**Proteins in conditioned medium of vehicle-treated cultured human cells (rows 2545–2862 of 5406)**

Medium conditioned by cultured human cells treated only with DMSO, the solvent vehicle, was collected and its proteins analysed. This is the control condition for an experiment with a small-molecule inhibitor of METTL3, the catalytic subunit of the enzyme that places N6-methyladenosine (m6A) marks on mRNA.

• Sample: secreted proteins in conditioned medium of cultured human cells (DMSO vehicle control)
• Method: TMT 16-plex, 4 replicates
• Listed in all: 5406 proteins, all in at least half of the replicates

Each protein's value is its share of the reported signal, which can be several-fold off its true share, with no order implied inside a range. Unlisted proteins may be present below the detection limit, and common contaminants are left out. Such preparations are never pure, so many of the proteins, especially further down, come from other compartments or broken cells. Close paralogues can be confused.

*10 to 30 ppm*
• AACS (Acetoacetyl-CoA synthetase)
• ABCB9 (ABC-type oligopeptide transporter ABCB9)
• ABCC1 (Multidrug resistance-associated protein 1)
• ACP1 (Low molecular weight phosphotyrosine protein phosphatase)
• ADAM8 (Disintegrin and metalloproteinase domain-containing protein 8)
• ADAMTSL1 (ADAMTS-like protein 1)
• ADD1 (Alpha-adducin)
• AFF4 (AF4/FMR2 family member 4)
• AFG2A (ATPase family gene 2 protein homolog A)
• AGO3 (Protein argonaute-3)
• AGTRAP (Type-1 angiotensin II receptor-associated protein)
• AKAP8L (A-kinase anchor protein 8-like)
• ALG1 (Chitobiosyldiphosphodolichol beta-mannosyltransferase)
• ANK2 (Ankyrin-2)
• ANKFY1 (Rabankyrin-5)
• ANKLE2 (Ankyrin repeat and LEM domain-containing protein 2)
• ANO6 (Anoctamin-6)
• APBB1IP (Amyloid beta A4 precursor protein-binding family B member 1-interacting protein)
• AQR (RNA helicase aquarius)
• ARFGAP1 (ADP-ribosylation factor GTPase-activating protein 1)
• ARFGAP3 (ADP-ribosylation factor GTPase-activating protein 3)
• ARFGEF1 (Brefeldin A-inhibited guanine nucleotide-exchange protein 1)
• ARG1 (Arginase-1)
• ARHGEF18 (Rho guanine nucleotide exchange factor 18)
• ASPSCR1 (Tether containing UBX domain for GLUT4)
• ATP5PB (ATP synthase peripheral stalk subunit b, mitochondrial)
• ATP6V0D1 (V-type proton ATPase subunit d 1)
• ATP6V1F (V-type proton ATPase subunit F)
• BCAR1 (Breast cancer anti-estrogen resistance protein 1)
• BCAR3 (Breast cancer anti-estrogen resistance protein 3)
• BET1 (BET1 homolog)
• BICD2 (Protein bicaudal D homolog 2)
• BOD1L1 (Biorientation of chromosomes in cell division protein 1-like 1)
• BPHL (Serine hydrolase BPHL)
• BRD4 (Bromodomain-containing protein 4)
• BYSL (Bystin)
• C8orf82 (UPF0598 protein C8orf82)
• CAMK2G (Calcium/calmodulin-dependent protein kinase type II subunit gamma)
• CARS2 (Probable cysteine--tRNA ligase, mitochondrial)
• CASK (Peripheral plasma membrane protein CASK)
• CAVIN3 (Caveolae-associated protein 3)
• CCNH (Cyclin-H)
• CD40 (Tumor necrosis factor receptor superfamily member 5)
• CD47 (Leukocyte surface antigen CD47)
• CDC27 (Cell division cycle protein 27 homolog)
• CEMIP (Cell migration-inducing and hyaluronan-binding protein)
• CEMIP2 (Cell surface hyaluronidase CEMIP2)
• CFAP20 (Cilia- and flagella-associated protein 20)
• CHD5 (Chromodomain-helicase-DNA-binding protein 5)
• CHLSN (Protein cholesin)
• CHMP6 (Charged multivesicular body protein 6)
• CHTOP (Chromatin target of PRMT1 protein)
• CISD1 (CDGSH iron-sulfur domain-containing protein 1)
• CLIC3 (Chloride intracellular channel protein 3)
• CLPP (ATP-dependent Clp protease proteolytic subunit, mitochondrial)
• CLPTM1 (Putative lipid scramblase CLPTM1)
• CNOT1 (CCR4-NOT transcription complex subunit 1)
• COA7 (Cytochrome c oxidase assembly factor 7)
• COG2 (Conserved oligomeric Golgi complex subunit 2)
• COG6 (Conserved oligomeric Golgi complex subunit 6)
• COL1A2 (Collagen alpha-2(I) chain)
• CPSF3 (Cleavage and polyadenylation specificity factor subunit 3)
• CPSF7 (Cleavage and polyadenylation specificity factor subunit 7)
• CRYBG1 (Beta/gamma crystallin domain-containing protein 1)
• CSF2RA (Granulocyte-macrophage colony-stimulating factor receptor subunit alpha)
• CSNK1G1 (Casein kinase I isoform gamma-1)
• CSNK1G3 (Casein kinase I isoform gamma-3)
• CSNK2A2 (Casein kinase II subunit alpha')
• CYP51A1 (Lanosterol 14-alpha demethylase)
• DAGLB (Diacylglycerol lipase-beta)
• DDX6 (Probable ATP-dependent RNA helicase DDX6)
• DERL1 (Derlin-1)
• DGLUCY (D-glutamate cyclase, mitochondrial)
• DHX30 (ATP-dependent RNA helicase DHX30)
• DNAAF10 (Dynein axonemal assembly factor 10)
• DNAJC1 (DnaJ homolog subfamily C member 1)
• DOCK9 (Dedicator of cytokinesis protein 9)
• DPAGT1 (UDP-N-acetylglucosamine--dolichyl-phosphate N-acetylglucosaminephosphotransferase)
• DPM1 (Dolichol-phosphate mannosyltransferase subunit 1)
• EIF2B3 (Translation initiation factor eIF2B subunit gamma)
• EIF4G3 (Eukaryotic translation initiation factor 4 gamma 3)
• ELMO2 (Engulfment and cell motility protein 2)
• ELMOD2 (ELMO domain-containing protein 2)
• EMB (Embigin)
• EMC7 (Endoplasmic reticulum membrane protein complex subunit 7)
• EML4 (Echinoderm microtubule-associated protein-like 4)
• EVI2B (Protein EVI2B)
• EXOC3 (Exocyst complex component 3)
• EXOC5 (Exocyst complex component 5)
• EXOC6B (Exocyst complex component 6B)
• EXOSC2 (Exosome complex component RRP4)
• EXTL2 (Exostosin-like 2)
• FAHD1 (Oxaloacetate tautomerase FAHD1, mitochondrial)
• FARSA (Phenylalanine--tRNA ligase alpha subunit)
• FBL (rRNA 2'-O-methyltransferase fibrillarin)
• FKBP7 (Peptidyl-prolyl cis-trans isomerase FKBP7)
• FLCN (Folliculin)
• FMNL2 (Formin-like protein 2)
• FOXO6 (Forkhead box protein O6)
• GAPVD1 (GTPase-activating protein and VPS9 domain-containing protein 1)
• GBF1 (Golgi-specific brefeldin A-resistance guanine nucleotide exchange factor 1)
• GCDH (Glutaryl-CoA dehydrogenase, mitochondrial)
• GCNT1 (Beta-1,3-galactosyl-O-glycosyl-glycoprotein beta-1,6-N-acetylglucosaminyltransferase)
• GGT1 (Glutathione hydrolase 1 proenzyme)
• GNG12 (Guanine nucleotide-binding protein G(I)/G(S)/G(O) subunit gamma-12)
• GNG5 (Guanine nucleotide-binding protein G(I)/G(S)/G(O) subunit gamma-5)
• GNPNAT1 (Glucosamine 6-phosphate N-acetyltransferase)
• GOLGA7 (Golgin subfamily A member 7)
• GOLM2 (Protein GOLM2)
• GPX8 (Probable glutathione peroxidase 8)
• GRSF1 (G-rich sequence factor 1)
• GSTT2 (Glutathione S-transferase theta-2)
• HAX1 (HCLS1-associated protein X-1)
• HCFC2 (Host cell factor 2)
• HDAC2 (Histone deacetylase 2)
• HEG1 (Protein HEG homolog 1)
• HIP1R (Huntingtin-interacting protein 1-related protein)
• HLA-DRA (HLA class II histocompatibility antigen, DR alpha chain)
• HMGB3 (High mobility group protein B3)
• HNRNPLL (Heterogeneous nuclear ribonucleoprotein L-like)
• HTATSF1 (17S U2 SnRNP complex component HTATSF1)
• IKBKG (NF-kappa-B essential modulator)
• IMPA1 (Inositol monophosphatase 1)
• ITCH (E3 ubiquitin-protein ligase Itchy homolog)
• ITM2B (Integral membrane protein 2B)
• ITM2C (Integral membrane protein 2C)
• ITPR2 (Inositol 1,4,5-trisphosphate-gated calcium channel ITPR2)
• KDSR (3-ketodihydrosphingosine reductase)
• KIF11 (Kinesin-like protein KIF11)
• KNTC1 (Kinetochore-associated protein 1)
• LACTB (Serine beta-lactamase-like protein LACTB, mitochondrial)
• LRP8 (Low-density lipoprotein receptor-related protein 8)
• LSR (Lipolysis-stimulated lipoprotein receptor)
• LTBP3 (Latent-transforming growth factor beta-binding protein 3)
• LZTFL1 (Leucine zipper transcription factor-like protein 1)
• MAIP1 (m-AAA protease-interacting protein 1, mitochondrial)
• MAN1A2 (Mannosyl-oligosaccharide 1,2-alpha-mannosidase IB)
• MARCKSL1 (MARCKS-related protein)
• MBLAC2 (Acyl-coenzyme A thioesterase MBLAC2)
• ME3 (NADP-dependent malic enzyme, mitochondrial)
• MEPCE (7SK snRNA methylphosphate capping enzyme)
• MLPH (Melanophilin)
• MOB1B (MOB kinase activator 1B)
• MORF4L1 (Mortality factor 4-like protein 1)
• MRI1 (Methylthioribose-1-phosphate isomerase)
• MRPL12 (Large ribosomal subunit protein bL12m)
• MRPL18 (Large ribosomal subunit protein uL18m)
• MRPL20 (Large ribosomal subunit protein bL20m)
• MRPL22 (Large ribosomal subunit protein uL22m)
• MRPL39 (Large ribosomal subunit protein mL39)
• MRPL44 (Large ribosomal subunit protein mL44)
• MRPL49 (Large ribosomal subunit protein mL49)
• MRPL57 (Large ribosomal subunit protein mL63)
• MRPS17 (Small ribosomal subunit protein uS17m)
• MRPS2 (Small ribosomal subunit protein uS2m)
• MRPS26 (Small ribosomal subunit protein mS26)
• MRPS27 (Small ribosomal subunit protein mS27)
• MRPS30 (Large ribosomal subunit protein mL65)
• NCAPD2 (Condensin complex subunit 1)
• NCAPG (Condensin complex subunit 3)
• NCBP1 (Nuclear cap-binding protein subunit 1)
• NCBP2 (Nuclear cap-binding protein subunit 2)
• NCDN (Neurochondrin)
• NCK1 (SH2/SH3 adapter protein NCK1)
• NDC80 (Kinetochore protein NDC80 homolog)
• NDUFA2 (NADH dehydrogenase [ubiquinone] 1 alpha subcomplex subunit 2)
• NDUFB10 (NADH dehydrogenase [ubiquinone] 1 beta subcomplex subunit 10)
• NDUFS2 (NADH dehydrogenase [ubiquinone] iron-sulfur protein 2, mitochondrial)
• NDUFS6 (NADH dehydrogenase [ubiquinone] iron-sulfur protein 6, mitochondrial)
• NFKB2 (Nuclear factor NF-kappa-B p100 subunit)
• NFU1 (NFU1 iron-sulfur cluster scaffold homolog, mitochondrial)
• NIPBL (Nipped-B-like protein)
• NIPSNAP2 (Protein NipSnap homolog 2)
• NOP16 (Nucleolar protein 16)
• NOP2 (28S rRNA (cytosine(4447)-C(5))-methyltransferase)
• NOP56 (Nucleolar protein 56)
• NOP58 (Nucleolar protein 58)
• NOSIP (Nitric oxide synthase-interacting protein)
• NT5DC1 (5'-nucleotidase domain-containing protein 1)
• NUP188 (Nucleoporin NUP188)
• NUP88 (Nuclear pore complex protein Nup88)
• NXF1 (Nuclear RNA export factor 1)
• NXN (Nucleoredoxin)
• NXPE3 (NXPE family member 3)
• OCIAD2 (OCIA domain-containing protein 2)
• ODR4 (Protein odr-4 homolog)
• OSBPL8 (Oxysterol-binding protein-related protein 8)
• OXA1L (Mitochondrial inner membrane protein OXA1L)
• OXR1 (Oxidation resistance protein 1)
• PAIP1 (Polyadenylate-binding protein-interacting protein 1)
• PALS2 (Protein PALS2)
• PARN (Poly(A)-specific ribonuclease PARN)
• PAWR (PRKC apoptosis WT1 regulator protein)
• PCID2 (PCI domain-containing protein 2)
• PDCD10 (Programmed cell death protein 10)
• PDIA5 (Protein disulfide-isomerase A5)
• PFDN1 (Prefoldin subunit 1)
• PGAM5 (Serine/threonine-protein phosphatase PGAM5, mitochondrial)
• PGRMC2 (Membrane-associated progesterone receptor component 2)
• PLPBP (Pyridoxal phosphate homeostasis protein)
• PLTP (Phospholipid transfer protein)
• PLXND1 (Plexin-D1)
• PM20D2 (Xaa-Arg dipeptidase)
• POGLUT1 (Protein O-glucosyltransferase 1)
• POLR1A (DNA-directed RNA polymerase I subunit RPA1)
• POLR2E (DNA-directed RNA polymerases I, II, and III subunit RPABC1)
• POMGNT2 (Protein O-linked-mannose beta-1,4-N-acetylglucosaminyltransferase 2)
• POP1 (Ribonucleases P/MRP protein subunit POP1)
• PPIL4 (Peptidyl-prolyl cis-trans isomerase-like 4)
• PPIP5K2 (Inositol hexakisphosphate and diphosphoinositol-pentakisphosphate kinase 2)
• PPP1R13L (RelA-associated inhibitor)
• PPP1R2 (Protein phosphatase inhibitor 2)
• PPP4R2 (Serine/threonine-protein phosphatase 4 regulatory subunit 2)
• PREB (Guanine nucleotide-exchange factor SEC12)
• PRKAA1 (5'-AMP-activated protein kinase catalytic subunit alpha-1)
• PRPF31 (U4/U6 small nuclear ribonucleoprotein Prp31)
• PTPRA (Receptor-type tyrosine-protein phosphatase alpha)
• QRSL1 (Glutamyl-tRNA(Gln) amidotransferase subunit A, mitochondrial)
• RAB11FIP1 (Rab11 family-interacting protein 1)
• RAB19 (Ras-related protein Rab-19)
• RAB3GAP2 (Rab3 GTPase-activating protein non-catalytic subunit)
• RABGGTB (Geranylgeranyl transferase type-2 subunit beta)
• RAE1 (mRNA export factor RAE1)
• RARRES2 (Retinoic acid receptor responder protein 2)
• RBBP6 (E3 ubiquitin-protein ligase RBBP6)
• RBM15 (RNA-binding protein 15)
• RBPJ (Recombining binding protein suppressor of hairless)
• RFC2 (Replication factor C subunit 2)
• RFC5 (Replication factor C subunit 5)
• RHOF (Rho-related GTP-binding protein RhoF)
• RHOQ (Rho-related GTP-binding protein RhoQ)
• RIGI (Antiviral innate immune response receptor RIG-I)
• RING1 (E3 ubiquitin-protein ligase RING1)
• RNASEH2A (Ribonuclease H2 subunit A)
• RNF181 (E3 ubiquitin-protein ligase RNF181)
• RPAP3 (RNA polymerase II-associated protein 3)
• RPIA (Ribose-5-phosphate isomerase)
• RPS29 (Small ribosomal subunit protein uS14)
• RPS6KA4 (Ribosomal protein S6 kinase alpha-4)
• RTN3 (Reticulon-3)
• SAA1 (Serum amyloid A-1 protein)
• SAMD9 (Sterile alpha motif domain-containing protein 9)
• SAMHD1 (Deoxynucleoside triphosphate triphosphohydrolase SAMHD1)
• SCAF4 (SR-related and CTD-associated factor 4)
• SCAMP2 (Secretory carrier-associated membrane protein 2)
• SCO1 (Protein SCO1 homolog, mitochondrial)
• SEC16A (Protein transport protein Sec16A)
• SEC23IP (SEC23-interacting protein)
• SEC24A (Protein transport protein Sec24A)
• SEPTIN10 (Septin-10)
• SGPP1 (Sphingosine-1-phosphate phosphatase 1)
• SGTA (Small glutamine-rich tetratricopeptide repeat-containing protein alpha)
• SH3GLB1 (Endophilin-B1)
• SIL1 (Nucleotide exchange factor SIL1)
• SIN3A (Paired amphipathic helix protein Sin3a)
• SLC12A4 (Solute carrier family 12 member 4)
• SLC27A1 (Long-chain fatty acid transport protein 1)
• SLC38A1 (Sodium-coupled neutral amino acid symporter 1)
• SLC52A2 (Solute carrier family 52, riboflavin transporter, member 2)
• SLC7A11 (Cystine/glutamate transporter)
• SMPDL3A (Cyclic GMP-AMP phosphodiesterase SMPDL3A)
• SMURF1 (E3 ubiquitin-protein ligase SMURF1)
• SNAP23 (Synaptosomal-associated protein 23)
• SNRNP40 (U5 small nuclear ribonucleoprotein 40 kDa protein)
• SPTLC2 (Serine palmitoyltransferase 2)
• SRPK1 (SRSF protein kinase 1)
• STING1 (Stimulator of interferon genes protein)
• STOM (Stomatin)
• STRN3 (Striatin-3)
• STX18 (Syntaxin-18)
• SUPT6H (Transcription elongation factor SPT6)
• SUPV3L1 (ATP-dependent RNA helicase SUPV3L1, mitochondrial)
• SYTL4 (Synaptotagmin-like protein 4)
• SYVN1 (E3 ubiquitin-protein ligase synoviolin)
• TAMM41 (Phosphatidate cytidylyltransferase, mitochondrial)
• TAOK3 (Serine/threonine-protein kinase TAO3)
• TAP2 (Antigen peptide transporter 2)
• TAX1BP3 (Tax1-binding protein 3)
• TBC1D8B (TBC1 domain family member 8B)
• TCEA2 (Transcription elongation factor A protein 2)
• TEX264 (Testis-expressed protein 264)
• TGFBR3 (Transforming growth factor beta receptor type 3)
• THBD (Thrombomodulin)
• TM9SF1 (Transmembrane 9 superfamily member 1)
• TMED5 (Transmembrane emp24 domain-containing protein 5)
• TMEM205 (Transmembrane protein 205)
• TMEM30A (Cell cycle control protein 50A)
• TNFAIP2 (Tumor necrosis factor alpha-induced protein 2)
• TOMM20 (Mitochondrial import receptor subunit TOM20 homolog)
• TOR4A (Torsin-4A)
• TP53 (Cellular tumor antigen p53)
• TRIM47 (E3 ubiquitin-protein ligase TRIM47)
• TRMT5 (tRNA (guanine(37)-N(1))-methyltransferase)
• TSG101 (Tumor susceptibility gene 101 protein)
• TSPAN3 (Tetraspanin-3)
• TSPAN6 (Tetraspanin-6)
• TTC13 (Tetratricopeptide repeat protein 13)
• TTC38 (Tetratricopeptide repeat protein 38)
• TXNIP (Thioredoxin-interacting protein)
• UBA5 (Ubiquitin-like modifier-activating enzyme 5)
• UBE3C (Ubiquitin-protein ligase E3C)
• UGDH (UDP-glucose 6-dehydrogenase)
• UQCRB (Cytochrome b-c1 complex subunit 7)
• USP13 (Ubiquitin carboxyl-terminal hydrolase 13)
• VPS28 (Vacuolar protein sorting-associated protein 28 homolog)
• WAPL (Wings apart-like protein homolog)
• WDR18 (WD repeat-containing protein 18)
• WDR5 (WD repeat-containing protein 5)
• WDR6 (tRNA (34-2'-O)-methyltransferase regulator WDR6)
• WDR89 (WD repeat-containing protein 89)
• WWC3 (Protein WWC3)
• XPOT (Exportin-T)
• XYLT2 (Xylosyltransferase 2)
• YTHDF3 (YTH domain-containing family protein 3)
• ZDHHC5 (Palmitoyltransferase ZDHHC5)
• ZNF217 (Zinc finger protein 217)
• ZNF622 (Cytoplasmic 60S subunit biogenesis factor ZNF622)
• ZRANB2 (Zinc finger Ran-binding domain-containing protein 2)